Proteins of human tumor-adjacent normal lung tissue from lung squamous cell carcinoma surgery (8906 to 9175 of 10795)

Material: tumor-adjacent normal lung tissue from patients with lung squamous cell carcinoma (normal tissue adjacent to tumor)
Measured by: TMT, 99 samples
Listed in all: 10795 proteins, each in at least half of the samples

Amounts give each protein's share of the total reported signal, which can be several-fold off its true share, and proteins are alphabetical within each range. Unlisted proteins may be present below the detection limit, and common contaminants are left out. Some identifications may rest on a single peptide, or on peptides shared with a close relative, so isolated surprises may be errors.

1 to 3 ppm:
Alanyl-tRNA editing protein Aarsd1 (AARSD1); ATP-binding cassette sub-family C member 9 (ABCC9); Alpha/beta hydrolase domain-containing protein 17A (ABHD17A); Alpha/beta hydrolase domain-containing protein 17C (ABHD17C); Ankyrin repeat- and BTB/POZ domain-containing protein 3 (ABTB3); Arf-GAP with coiled-coil, ANK repeat and PH domain-containing protein 3 (ACAP3); Peroxisomal succinyl-coenzyme A thioesterase (ACOT4); A disintegrin and metalloproteinase with thrombospondin motifs 2 (ADAMTS2); Uncharacterized aarF domain-containing protein kinase 5 (ADCK5); Adenylate cyclase type 6 (ADCY6); Activity-dependent neuroprotector homeobox protein 2 (ADNP2); Aldo-keto reductase family 7 member A3 (AKR7A3); Nucleic acid dioxygenase ALKBH1 (ALKBH1); Alpha-protein kinase 1 (ALPK1); Anaphase-promoting complex subunit 11 (ANAPC11); Amyloid protein-binding protein 2 (APPBP2); Rho guanine nucleotide exchange factor 3 (ARHGEF3); Ecto-ADP-ribosyltransferase 4 (ART4); Ataxin-7-like protein 3 (ATXN7L3); Beta-1,3-galactosyltransferase 6 (B3GALT6).
Beta-1,4-galactosyltransferase 7 (B4GALT7); Bublin coiled-coil protein (BBLN); BBSome complex member BBS4 (BBS4); Bone morphogenetic protein 2 (BMP2); Bone morphogenetic protein 3 (BMP3); Bone morphogenetic protein 5 (BMP5); Bromodomain and WD repeat-containing protein 1 (BRWD1); Mitotic checkpoint serine/threonine-protein kinase BUB1 beta (BUB1B); C1GALT1-specific chaperone 1 (C1GALT1C1); Uncharacterized protein C9orf85 (C9orf85); Calcium channel flower homolog (CACFD1); Calcium homeostasis modulator protein 2 (CALHM2); Chromobox protein homolog 2 (CBX2); Chromobox protein homolog 6 (CBX6); Coiled-coil domain-containing protein 149 (CCDC149); Coiled-coil domain-containing protein 167 (CCDC167); Centriole, cilia and spindle-associated protein (CCSAP); T-cell surface glycoprotein CD3 gamma chain (CD3G); Cyclin-dependent kinase 11A (CDK11A); Cyclin-dependent kinase inhibitor 1C (CDKN1C).
CCAAT/enhancer-binding protein gamma (CEBPG); Centromere protein H (CENPH); Centrosomal protein of 104 kDa (CEP104); Centrosomal protein of 83 kDa (CEP83); Cilia- and flagella- associated protein 210 (CFAP210); Cilia- and flagella-associated protein 45 (CFAP45); Cilia- and flagella-associated protein 61 (CFAP61); E3 ubiquitin-protein ligase CHFR (CHFR); Carbohydrate sulfotransferase 11 (CHST11); Carbohydrate sulfotransferase 12 (CHST12); Cartilage intermediate layer protein 2 (CILP2); Claudin-5 (CLDN5); CAP-Gly domain-containing linker protein 4 (CLIP4); Dual specificity protein kinase CLK4 (CLK4); Protein CLN8 (CLN8); Circadian locomoter output cycles protein kaput (CLOCK); Coenzyme Q-binding protein COQ10 homolog B, mitochondrial (COQ10B); Coronin-7 (CORO7); CRACD-like protein (CRACDL); Cystatin-M (CST6).
Cystatin-F (CST7); Carboxy-terminal domain RNA polymerase II polypeptide A small phosphatase 1 (CTDSP1); Cytochrome P450 4V2 (CYP4V2); Cytohesin-interacting protein (CYTIP); Disheveled-associated activator of morphogenesis 2 (DAAM2); DALR anticodon-binding domain-containing protein 3 (DALRD3); Serine/threonine-protein kinase DCLK2 (DCLK2); DCN1-like protein 4 (DCUN1D4); Discoidin domain-containing receptor 2 (DDR2); Defensin alpha 5 (DEFA5); DENN domain-containing protein 1B (DENND1B); Diacylglycerol kinase delta (DGKD); Disks large-associated protein 5 (DLGAP5); D-aminoacyl-tRNA deacylase 2 (DTD2); ELL-associated factor 1 (EAF1); Ectodysplasin-A receptor-associated adapter protein (EDARADD); ETS homologous factor (EHF); ENSG00000215271; Ectonucleoside triphosphate diphosphohydrolase 4 (ENTPD4); DNA excision repair protein ERCC-8 (ERCC8).
Espin (ESPN); Actin-associated protein FAM107A (FAM107A); Protein FAM110A (FAM110A); Serine protease FAM111B (FAM111B); Protein FAM13A (FAM13A); Protein FAM171A1 (FAM171A1); Protein FAM53B (FAM53B); F-box only protein 9 (FBXO9); Flt3-interacting zinc finger protein 1 (FIZ1); Folliculin-interacting protein 1 (FNIP1); Hepatocyte nuclear factor 3-alpha (FOXA1); Forkhead box protein E1 (FOXE1); 40S small subunit processome assembly factor 1 (FSAF1); Phospholemman (FXYD1); Frizzled-7 (FZD7); GA-binding protein subunit beta-2 (GABPB2); GAS2-like protein 2 (GAS2L2); GTP-binding protein GEM (GEM); Vasculin (GPBP1); G-protein coupled receptor-associated sorting protein 2 (GPRASP2).
Gremlin-2 (GREM2); Gastrin-releasing peptide (GRP); GDNF-inducible zinc finger protein 1 (GZF1); Hepatitis A virus cellular receptor 2 (HAVCR2); Homocysteine-responsive endoplasmic reticulum-resident ubiquitin-like domain member 2 protein (HERPUD2); Heparan-alpha-glucosaminide N-acetyltransferase (HGSNAT); Heat shock 70 kDa protein 1-like (HSPA1L); Intercellular adhesion molecule 5 (ICAM5); Little elongation complex subunit 1 (ICE1); Interferon-induced transmembrane protein 2 (IFITM2); Insulin-like growth factor 1 (IGF1); IGF-like family receptor 1 (IGFLR1); Immunoglobulin kappa variable 6-21 (IGKV6-21); Inhibin beta C chain (INHBC); Integrin beta-3 (ITGB3); Protein Jade-3 (JADE3); Protein JTB (JTB); Cysteine-rich protein 2-binding protein (KAT14); Histone acetyltransferase KAT2A (KAT2A); Keratinocyte-associated transmembrane protein 2 (KCT2).
ER lumen protein-retaining receptor 3 (KDELR3); Keratinocyte differentiation factor 1 (KDF1); Kell blood group glycoprotein (KEL); Kinesin-like protein KIF14 (KIF14); Kinesin-like protein KIF26B (KIF26B); Centrosomal protein kizuna (KIZ); Kelch-like protein 7 (KLHL7); Small kinetochore-associated protein (KNSTRN); Keratinocyte-associated protein 3 (KRTCAP3); Lysosomal-associated transmembrane protein 5 (LAPTM5); Protein lin-37 homolog (LIN37); Leucine-rich repeat-containing protein 42 (LRRC42); LysM and putative peptidoglycan-binding domain-containing protein 3 (LYSMD3); Melanoma-associated antigen H1 (MAGEH1); Mannosyl-oligosaccharide 1,2-alpha-mannosidase IC (MAN1C1); Glycoprotein endo-alpha-1,2-mannosidase (MANEA); MARVEL domain-containing protein 2 (MARVELD2); Calcium uniporter regulatory subunit MCUb, mitochondrial (MCUB); Mediator of RNA polymerase II transcription subunit 19 (MED19); Mis18-binding protein 1 (MIS18BP1).
Molybdenum cofactor sulfurase (MOCOS); Small ribosomal subunit protein bS18m (MRPS18C); B-lymphocyte antigen CD20 (MS4A1); Macrophage-stimulating protein receptor (MST1R); Metallothionein-1G (MT1G); Necdin (NDN); NADPH-dependent diflavin oxidoreductase 1 (NDOR1); Bifunctional heparan sulfate N-deacetylase/N-sulfotransferase 1 (NDST1); Arginine-hydroxylase NDUFAF5, mitochondrial (NDUFAF5); Neurofilament light polypeptide (NEFL); Actin remodeling regulator NHS (NHS); NIPA-like protein 3 (NIPAL3); Nephrocystin-4 (NPHP4); NTF2-related export protein 1 (NXT1); Osteoclast-associated immunoglobulin-like receptor (OSCAR); OTU domain-containing protein 3 (OTUD3); Oxidoreductase NAD-binding domain-containing protein 1 (OXNAD1); P2X purinoceptor 1 (P2RX1); Protein kinase C and casein kinase substrate in neurons protein 1 (PACSIN1); P antigen family member 5 (PAGE5).
Protocadherin-19 (PCDH19); Polycomb group RING finger protein 5 (PCGF5); Programmed cell death protein 7 (PDCD7); 3',5'-cyclic-AMP phosphodiesterase 4A (PDE4A); Platelet-derived growth factor receptor alpha (PDGFRA); E3 ubiquitin-protein ligase pellino homolog 1 (PELI1); Peroxisome assembly protein 26 (PEX26); Peroxisomal targeting signal 2 receptor (PEX7); Polyhomeotic-like protein 1 (PHC1); Pleckstrin homology-like domain family B member 3 (PHLDB3); Phosphatidylinositol N-acetylglucosaminyltransferase subunit A (PIGA); Pituitary homeobox 1 (PITX1); Phospholipase A and acyltransferase 3 (PLAAT3); 5'-3' exonuclease PLD4 (PLD4); Pleckstrin homology domain-containing family G member 2 (PLEKHG2); Puratrophin-1 (PLEKHG4); Pleckstrin homology domain-containing family M member 1 (PLEKHM1); POC1 centriolar protein homolog B (POC1B); DNA-directed RNA polymerase III subunit RPC8 (POLR3H); Pancreatic progenitor cell differentiation and proliferation factor (PPDPF).
Phosphatidylinositol 3,4,5-trisphosphate-dependent Rac exchanger 2 protein (PREX2); DNA primase small subunit (PRIM1); Proline and serine-rich protein 1 (PROSER1); Proline-rich protein 36 (PRR36); PWWP domain-containing protein 2B (PWWP2B); Ras-related protein Rab-7b (RAB7B); Retinoic acid receptor alpha (RARA); Receptor expression-enhancing protein 6 (REEP6); RE1-silencing transcription factor (REST); Regulator of G-protein signaling 18 (RGS18); Guanine nucleotide exchange factor subunit RIC1 (RIC1); E3 ubiquitin-protein ligase RLIM (RLIM); RecQ-mediated genome instability protein 2 (RMI2); E3 ubiquitin-protein ligase RNF10 (RNF10); RING finger protein 11 (RNF11); RING finger protein 145 (RNF145); E3 ubiquitin-protein ligase RNF216 (RNF216); E3 ubiquitin-protein ligase RNFT1 (RNFT1); Tyrosine-protein kinase transmembrane receptor ROR2 (ROR2); Mitochondrial mRNA pseudouridine synthase RPUSD3 (RPUSD3).
RNA polymerase I-specific transcription initiation factor RRN3 (RRN3); Radical S-adenosyl methionine domain-containing protein 1, mitochondrial (RSAD1); RUN domain-containing protein 1 (RUNDC1); Lathosterol oxidase (SC5D); SCAN domain-containing protein 3 (SCAND3); Sex comb on midleg-like protein 2 (SCML2); E3 ubiquitin-protein ligase SIAH1 (SIAH1); Sialic acid-binding Ig-like lectin 9 (SIGLEC9); Natural resistance-associated macrophage protein 1 (SLC11A1); Solute carrier family 2, facilitated glucose transporter member 6 (SLC2A6); Adenosine 3'-phospho 5'-phosphosulfate transporter 2 (SLC35B3); Sodium-coupled neutral amino acid symporter 1 (SLC38A1); Sphingomyelin phosphodiesterase 3 (SMPD3); Sclerostin domain-containing protein 1 (SOSTDC1); Ankyrin repeat domain-containing protein SOWAHD (SOWAHD); Striated muscle preferentially expressed protein kinase (SPEG); Serine protease inhibitor Kazal-type 5 (SPINK5); Spectrin beta chain, non-erythrocytic 4 (SPTBN4); Single-stranded DNA-binding protein 4 (SSBP4); CMP-N-acetylneuraminate-beta-galactosamide-alpha-2,3-sialyltransferase 1 (ST3GAL1).
Signal-transducing adaptor protein 1 (STAP1); Serine/threonine/tyrosine-interacting protein (STYX); Synaptophysin (SYP); Transcriptional adapter 2-beta (TADA2B); Transcription initiation factor TFIID subunit 9 (TAF9); TBC1 domain family member 25 (TBC1D25); TATA box-binding protein-like 1 (TBPL1); Transcobalamin-2 (TCN2); Tektin-2 (TEKT2); Poly(A) RNA polymerase GLD2 (TENT2); Dual specificity testis-specific protein kinase 2 (TESK2); TGF-beta receptor type-1 (TGFBR1); Homeobox protein TGIF2LX (TGIF2LX); Transducin-like enhancer protein 4 (TLE4); Protein O-mannosyl-transferase TMEM260 (TMEM260); Cell cycle control protein 50B (TMEM30B); Tumor necrosis factor receptor superfamily member 1A (TNFRSF1A); Tryptase beta-2 (TPSB2); Protein-tyrosine sulfotransferase 1 (TPST1); TNF receptor-associated factor 5 (TRAF5).
E3 ubiquitin-protein ligase TRIM36 (TRIM36); Transcription termination factor 1 (TTF1); Tubulin gamma-2 chain (TUBG2); Tumor suppressor candidate 2 (TUSC2); Dolichyl-diphosphooligosaccharide--protein glycosyltransferase subunit TUSC3 (TUSC3); Peroxisomal leader peptide-processing protease (TYSND1); UDP-glucuronosyltransferase 1A7 (UGT1A7); Protein unc-45 homolog B (UNC45B); Ubiquinol-cytochrome c reductase complex assembly factor 4 (UQCC4); Ubiquinol-cytochrome c reductase complex assembly factor 6 (UQCC6); Synaptic vesicle membrane protein VAT-1 homolog-like (VAT1L); Vitamin D3 receptor (VDR); Vimentin-type intermediate filament-associated coiled-coil protein (VMAC); Vacuolar protein sorting-associated protein 33B (VPS33B); V-set and immunoglobulin domain-containing protein 2 (VSIG2); V-set domain-containing T-cell activation inhibitor 1 (VTCN1); von Willebrand factor A domain-containing protein 2 (VWA2); Actin-binding protein WASF1 (WASF1); WD repeat-containing protein 62 (WDR62); Zinc finger B-box domain-containing protein 1 (ZBBX).
Zinc finger BED domain-containing protein 5 (ZBED5); Zinc finger and BTB domain-containing protein 43 (ZBTB43); Zinc finger CCCH domain-containing protein 3 (ZC3H3); Zinc finger protein 219 (ZNF219); Zinc finger protein 526 (ZNF526); Zinc finger protein 668 (ZNF668); Zinc finger protein 672 (ZNF672); Zinc finger protein 703 (ZNF703); Zinc finger protein 771 (ZNF771); U2 small nuclear ribonucleoprotein auxiliary factor 35 kDa subunit-related protein 2 (ZRSR2).